# RPS25 Small ribosomal subunit protein eS25, Homo sapiens (entries 1 to 250 of 1251)

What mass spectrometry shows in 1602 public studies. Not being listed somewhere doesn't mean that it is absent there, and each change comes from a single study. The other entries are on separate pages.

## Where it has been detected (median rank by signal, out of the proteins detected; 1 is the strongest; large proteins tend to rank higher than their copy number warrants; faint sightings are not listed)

* VL-17A cells: no. 17 of 6100 (1 study)
* hESC-derived organoids: no. 27 of 7200 (1 study)
* SK-MEL-147 cells: no. 32 of 8000 (1 study)
* lymphoma cell lines: no. 35 of 9100 (1 study)
* ES-2 cells: no. 27 of 4800 (1 study)
* KM12C cells: no. 33 of 6800 (1 study)
* BLM cells: no. 36 of 7700 (1 study)
* iPSC-derived dopaminergic neurons: no. 39 of 8800 (1 study)
* cholangiocytes: no. 37 of 7500 (1 study)
* neural stem cells: no. 40 of 8400 (2 studies, 21 to 59)
* MOLM-13 cells: no. 35 of 5800 (3 studies, 33 to 330)
* KM12SM cells: no. 39 of 6700 (1 study)
* Flp-In 293 cells: no. 46 of 7700 (1 study)
* HEK293 Flp-In cells: no. 49 of 8400 (1 study)
* SW480 cells: no. 43 of 6500 (9 studies, middle half 33 to 250)
* HEK293A cells: no. 36 of 4400 (1 study)
* IGROV1 cells: no. 40 of 5200 (1 study)
* pluripotent stem cells: no. 43 of 5600 (1 study)
* A2780 cells: no. 47 of 6100 (4 studies, 27 to 580)
* trophectoderm-like cells: no. 56 of 8600 (1 study)
* MFM223 and MDA-MB-231 cells: no. 51 of 6900 (1 study)
* stem cell-derived islets: no. 42 of 4700 (1 study)
* HEL cells: no. 46 of 5500 (1 study)
* NIH:OVCAR-3 cells: no. 44 of 4900 (1 study)
* EA.hy926 cells: no. 58 of 7900 (2 studies, 46 to 69)
* SK-MEL-2 cells: no. 53 of 6600 (1 study)
* AML cells: no. 51 of 6000 (3 studies, 34 to 330)
* A431 cells: no. 52 of 6200 (4 studies, 22 to 98)
* OVSAHO cells: no. 48 of 5000 (1 study)
* DU145 cells: no. 54 of 6200 (2 studies, 44 to 65)
* lung adenocarcinoma cells: no. 54 of 5600 (3 studies, 35 to 220)
* iPSC-derived midbrain progenitor cells: no. 59 of 6700 (1 study)
* AGS cells: no. 53 of 5300 (3 studies, 40 to 64)
* CaOV3 cells: no. 52 of 5000 (1 study)
* hematopoietic stem cells: no. 48 of 3500 (1 study)
* KCNR cells: no. 77 of 8700 (1 study)
* QBI-293 cells: no. 69 of 7000 (1 study)
* brain organoids (Homo sapiens with Oropouche virus): no. 60 of 5200 (1 study)
* H1299 cells: no. 71 of 7300 (3 studies, 47 to 400)
* SK-N-BE(2)-C cells: no. 62 of 4700 (1 study)
* imBMEP-A cells: no. 55 of 3500 (1 study)
* MAST109 cells: no. 87 of 8700 (1 study)
* OPM-2 cells: no. 86 of 8100 (1 study)
* 1321N1 cells: no. 100 of 11000 (1 study)
* brain endothelial cells: no. 89 of 8500 (1 study)
* Mast97 cells: no. 91 of 8700 (1 study)
* LP-1 cells: no. 88 of 8100 (1 study)
* KURAMOCHI cells: no. 70 of 5100 (1 study)
* kidney endothelial cells: no. 91 of 8500 (1 study)
* Merkel cell carcinoma xenograft tumor (Homo sapiens with Mus musculus): no. 100 of 11000 (1 study)
* MUTZ-3 cells: no. 65 of 4200 (1 study)
* endothelial colony forming cells: no. 93 of 8300 (1 study)
* JHOC-5 cells: no. 88 of 6900 (2 studies, 39 to 140)
* MDA-MB-415 cells: no. 68 of 4000 (1 study)
* BEAS-2B cells: no. 77 of 5100 (2 studies, 40 to 110)
* HCC1937 cells: no. 70 of 4100 (1 study)
* rectal cancer: no. 71 of 4000 (1 study)
* HD-MB03 cells: no. 74 of 4300 (2 studies)
* lung endothelial cells: no. 100 of 8500 (1 study)
* 143B cells: no. 76 of 4500 (1 study)
* CD8+ CAR-T cells: no. 92 of 6400 (1 study)
* epidermis of skin equivalent: no. 71 of 3700 (1 study)
* blood outgrowth endothelial cells: no. 110 of 8300 (1 study)
* NCI-H23 cells: no. 90 of 5400 (2 studies, 43 to 140)
* skin organoid epidermis: no. 100 of 7100 (1 study)
* DAOY cells: no. 96 of 5900 (2 studies, 71 to 120)
* HT-29 cells: no. 110 of 7100 (6 studies, 36 to 1700)
* AC16 cells: no. 100 of 6500 (2 studies, 70 to 130)
* gingival fibroblasts (Homo sapiens with Human alphaherpesvirus 1): no. 91 of 5200 (1 study)
* limbal epithelial stem cells: no. 82 of 4100 (1 study)
* OMM2.5 cells: no. 75 of 3400 (1 study)
* liver endothelial cells: no. 120 of 8400 (1 study)
* EGI-1 cells: no. 100 of 5800 (1 study)
* Purkinje cells: no. 77 of 3400 (1 study)
* LPS141 cells: no. 110 of 6600 (1 study)
* jejunal enteroids: no. 110 of 6700 (1 study)
* exocrine pancreas: no. 110 of 5800 (2 studies, 47 to 160)
* articular chondrocytes: no. 120 of 7200 (1 study)
* ChiPS4 cells: no. 87 of 3900 (1 study)
* LUHMES cells: no. 96 of 4700 (2 studies, 47 to 150)
* HT-1080 cells: no. 100 of 5000 (5 studies, 70 to 260)
* SEM cells: no. 130 of 8100 (1 study)
* oral squamous cell carcinoma: no. 99 of 4600 (1 study)
* MV4-11 cells: no. 120 of 6300 (6 studies, 13 to 400)
* pelvis bone marrow: no. 110 of 5500 (1 study)
* colorectal adenoma: no. 110 of 5200 (2 studies, 91 to 130)
* IMR-90 cells: no. 130 of 7500 (1 study)
* NCI-H2030 cells: no. 120 of 5600 (2 studies, 67 to 160)
* stratum corneum: no. 92 of 3500 (1 study)
* Huh7 xenograft tumor (Homo sapiens with Mus musculus): no. 100 of 4400 (1 study)
* mobilized peripheral blood CD34+ cells: no. 140 of 8300 (1 study)
* leukemic stem/progenitor cells: no. 140 of 7800 (1 study)
* OCI cells: no. 85 of 2900 (1 study)
* melanoma: no. 140 of 7300 (3 studies, 78 to 520)
* MEG-01 cells: no. 140 of 7300 (2 studies, 80 to 200)
* HAP1 cells: no. 140 of 7000 (12 studies, middle half 68 to 890)
* B-ALL cells: no. 70 of 1800 (1 study)
* KGN cells: no. 100 of 4100 (3 studies, 100 to 360)
* patient-derived tumoroids: no. 130 of 6600 (1 study)
* neuroepithelial stem cells: no. 94 of 3200 (1 study)
* HCT-15 cells: no. 130 of 5900 (2 studies, 51 to 200)
* cardiac endothelial cells: no. 150 of 8400 (1 study)
* hCMEC/D3 cells: no. 120 of 5500 (2 studies, 74 to 170)
* iPSC-derived cardiomyocyte differentiation culture: no. 110 of 4400 (1 study)
* BE(2)-C cells: no. 130 of 5400 (2 studies, 59 to 190)
* NCI-H660 cells: no. 170 of 9500 (1 study)
* intermediate monocytes: no. 110 of 4100 (1 study)
* LN-18 cells: no. 83 of 2300 (1 study)
* SW1463 cells: no. 170 of 8600 (1 study)
* H441 cells: no. 160 of 7600 (3 studies, 140 to 480)
* LNCaP AI cells: no. 150 of 6700 (1 study)
* colon goblet cells: no. 150 of 6800 (1 study)
* A375 cells: no. 140 of 5600 (16 studies, middle half 94 to 190)
* RCC4 cells: no. 150 of 6300 (1 study)
* HEK293 cells: no. 140 of 5500 (52 studies, middle half 70 to 250)
* prostate cancer organoids: no. 160 of 7100 (1 study)
* SH-SY5Y cells: no. 160 of 7100 (15 studies, middle half 110 to 410)
* NCI-H292 cells: no. 88 of 2000 (1 study)
* colon cancer cells: no. 150 of 6100 (1 study)
* intrahepatic cholangiocarcinoma cell lines: no. 100 of 2700 (1 study)
* A375R cells: no. 150 of 5600 (1 study)
* iPSC-derived astrocytes: no. 160 of 6800 (4 studies, 100 to 1400)
* K562 cells: no. 150 of 5900 (23 studies, middle half 72 to 350)
* brain microvascular endothelial cells: no. 140 of 4900 (5 studies, 69 to 240)
* vertebra: no. 160 of 5700 (1 study)
* Jurkat cells: no. 160 of 5600 (19 studies, middle half 54 to 280)
* MD55A3 cells: no. 180 of 7700 (1 study)
* gastric cancer cell lines: no. 180 of 7500 (1 study)
* metastatic pancreatic ductal adenocarcinoma tumor: no. 180 of 7000 (1 study)
* HMEC-1 cells: no. 120 of 3300 (1 study)
* H460 cells: no. 150 of 4800 (2 studies, 92 to 200)
* MelJuSo cells: no. 150 of 5000 (2 studies, 55 to 250)
* transplanted colon organoids: no. 150 of 4700 (1 study)
* SU-DIPGXIII cells: no. 110 of 2600 (1 study)
* LS180 cells: no. 230 of 11000 (1 study)
* bone marrow: no. 140 of 3800 (2 studies, 97 to 180)
* fibroblasts: no. 170 of 5700 (6 studies, 41 to 1800)
* skin tumor: no. 130 of 3500 (2 studies)
* triple-negative breast cancer cells: no. 110 of 2300 (1 study)
* granulosa cells: no. 130 of 3400 (3 studies, 59 to 490)
* T24 cells: no. 150 of 4400 (4 studies, 71 to 890)
* pericytes (Homo sapiens with Severe acute respiratory syndrome coronavirus 2): no. 180 of 6500 (1 study)
* choroid plexus organoids: no. 180 of 6300 (1 study)
* T47D cells: no. 150 of 4300 (8 studies, middle half 84 to 410)
* SK-HEP-1 cells: no. 140 of 3600 (1 study)
* 3D bone model: no. 130 of 3300 (1 study)
* gingival epithelial cells: no. 78 of 1100 (1 study)
* Ramos cells: no. 160 of 4500 (5 studies, 51 to 310)
* SK-N-BE(2) cells: no. 190 of 6600 (2 studies, 14 to 360)
* astrocytes: no. 150 of 4000 (3 studies, 81 to 330)
* OCI-AML3 cells: no. 150 of 4300 (3 studies, 120 to 380)
* RD cells: no. 210 of 7700 (2 studies, 63 to 350)
* Burkitt lymphoma tumor: no. 160 of 4900 (1 study)
* HK-2 cells: no. 160 of 4600 (2 studies)
* medulloblastoma tumor: no. 220 of 8300 (1 study)
* BJ-5ta cells: no. 190 of 6400 (1 study)
* iPSC-derived cardiac cells: no. 200 of 6800 (1 study)
* SU.86.86 cells: no. 210 of 7900 (1 study)
* neural progenitor cells: no. 170 of 4700 (4 studies, 64 to 700)
* Huh7 cells: no. 200 of 6500 (14 studies, middle half 140 to 390)
* liver metastasis: no. 210 of 7000 (1 study)
* HepG2 cells: no. 190 of 5800 (21 studies, middle half 68 to 280)
* T-REx-293 cells: no. 210 of 7100 (2 studies, 200 to 220)
* SD-1 cells: no. 190 of 5700 (1 study)
* OV81.2 cells: no. 220 of 7200 (1 study)
* microglia: no. 220 of 7200 (1 study)
* MCF10A cells: no. 150 of 3400 (11 studies, middle half 78 to 190)
* teratoma: no. 150 of 3400 (1 study)
* OCI-AML2 cells: no. 190 of 5200 (2 studies, 100 to 280)
* SK-MEL-28 cells: no. 220 of 7000 (2 studies, 180 to 260)
* HUVEC-CS cells: no. 200 of 5900 (1 study)
* SK-BR-3 cells: no. 200 of 5600 (3 studies, 170 to 590)
* pericytes (Homo sapiens with Human immunodeficiency virus 1 with Severe acute respiratory syndrome coronavirus 2): no. 210 of 6500 (1 study)
* articular cartilage: no. 160 of 3800 (2 studies, 150 to 180)
* H1975 cells: no. 140 of 3000 (1 study)
* OVCAR-8 cells: no. 210 of 6000 (3 studies, 110 to 1600)
* pancreas: no. 160 of 3600 (6 studies, 61 to 340)
* HUVEC: no. 210 of 6000 (7 studies, 42 to 630)
* mesangial cells: no. 220 of 6800 (1 study)
* astrocytes (Homo sapiens with Human immunodeficiency virus 1 with Severe acute respiratory syndrome coronavirus 2): no. 200 of 5600 (1 study)
* LX-2 cells: no. 230 of 7300 (2 studies, 100 to 360)
* H4 cells: no. 200 of 5100 (1 study)
* adipose-derived stem cells: no. 150 of 3100 (1 study)
* HFF-1 cells: no. 190 of 4700 (4 studies, 73 to 330)
* AMO-1 cells: no. 170 of 3900 (2 studies, 140 to 210)
* coronary artery endothelial cells: no. 170 of 3900 (4 studies, 87 to 1300)
* THP-1 cells: no. 180 of 4400 (20 studies, middle half 90 to 350)
* KM12 cells: no. 210 of 5500 (2 studies, 120 to 300)
* LGG275 astrocytoma cells: no. 200 of 5300 (1 study)
* umbilical vein endothelial cells: no. 180 of 4100 (6 studies, 63 to 340)
* head and neck squamous cell carcinoma tumor: no. 270 of 9200 (1 study)
* tumor pericytes: no. 210 of 5600 (1 study)
* prostate cancer cells: no. 190 of 4500 (4 studies, 51 to 350)
* SUP-T1 cells: no. 150 of 2700 (2 studies, 41 to 250)
* olfactory mucosa: no. 160 of 3300 (1 study)
* skin fibroblasts: no. 180 of 3800 (9 studies, middle half 120 to 290)
* HMy2.C1R cells: no. 250 of 7700 (1 study)
* astrocytes (Homo sapiens with Severe acute respiratory syndrome coronavirus 2): no. 220 of 5600 (1 study)
* A549 cells (Homo sapiens with Influenza A virus): no. 240 of 7100 (4 studies, 190 to 370)
* ovarian tumor: no. 250 of 7300 (3 studies, 140 to 670)
* pheochromocytoma cells: no. 180 of 3600 (1 study)
* trophectoderm stem cells: no. 160 of 3000 (1 study)
* HBEC3-KT cells: no. 200 of 4600 (1 study)
* SQ20B cells: no. 170 of 3200 (1 study)
* JSQ-3 cells: no. 170 of 3300 (1 study)
* Caco-2 cells: no. 200 of 4500 (7 studies, 63 to 550)
* NT2-D1 cells: no. 210 of 4800 (1 study)
* ACH-3P cells: no. 150 of 2600 (1 study)
* induced neurons: no. 230 of 5900 (5 studies, 100 to 900)
* A1847 cells: no. 200 of 4400 (1 study)
* HEL92.1.7 cells: no. 230 of 5800 (1 study)
* KYSE-270 cells: no. 280 of 8300 (1 study)
* C1R cells: no. 140 of 2200 (1 study)
* H9 embryonic stem cells: no. 210 of 4600 (1 study)
* RKO cells: no. 220 of 5200 (9 studies, middle half 170 to 570)
* Huh-7 Lunet cells: no. 160 of 2700 (1 study)
* thyroid gland: no. 200 of 4000 (3 studies, 150 to 680)
* RMG-1 cells: no. 160 of 2500 (1 study)
* PANC-1 cells: no. 190 of 3800 (8 studies, middle half 140 to 310)
* aortic endothelial cells: no. 240 of 6100 (2 studies, 98 to 390)
* OVCAR-3 cells: no. 270 of 7300 (3 studies, 67 to 470)
* iPSC-derived podocytes: no. 180 of 3400 (1 study)
* cultured adipocytes: no. 250 of 6000 (1 study)
* H4 neuroglioma cells: no. 190 of 3500 (1 study)
* SCC-25 cells: no. 180 of 3300 (1 study)
* aortic smooth muscle cells: no. 230 of 5300 (1 study)
* SaOS-2 cells: no. 240 of 5400 (2 studies, 29 to 440)
* A549 cells: no. 250 of 6200 (32 studies, middle half 140 to 600)
* anterior lens capsule: no. 240 of 5500 (1 study)
* iPSC-derived midbrain dopaminergic neurons: no. 270 of 6800 (2 studies, 42 to 500)
* coronary artery smooth muscle cells: no. 200 of 3600 (2 studies, 140 to 260)
* LS174T cells: no. 230 of 4700 (2 studies, 110 to 350)
* SK-OV-3 cells: no. 190 of 3400 (6 studies, 44 to 860)
* iPSC-derived neurons: no. 270 of 6800 (6 studies, 62 to 3900)
* NCI-H1975 cells: no. 250 of 5500 (2 studies, 54 to 440)
* WM239A cells: no. 280 of 7200 (1 study)
* jejunal mucosa: no. 270 of 6400 (1 study)
* kidney organoids: no. 210 of 3800 (2 studies, 120 to 300)
* PC-3 cells: no. 260 of 5800 (10 studies, middle half 130 to 470)
* dermal fibroblasts: no. 250 of 5300 (10 studies, middle half 180 to 340)
* HEK293T cells: no. 240 of 4900 (49 studies, middle half 100 to 480)
* HSC-6 cells: no. 200 of 3200 (1 study)
* IMR-32 cells: no. 190 of 3200 (1 study)
* ME-1 cells: no. 260 of 5800 (1 study)
* UT-7 cells: no. 260 of 5900 (1 study)
* OCI-AML5 cells: no. 270 of 5900 (1 study)
* 22Rv1 cells: no. 250 of 5100 (9 studies, middle half 75 to 480)
* CHLA-266 cells: no. 180 of 2700 (1 study)
* glioma stem cells: no. 290 of 7000 (3 studies, 240 to 400)
* A549 cells (Homo sapiens with Influenza B virus): no. 260 of 5300 (1 study)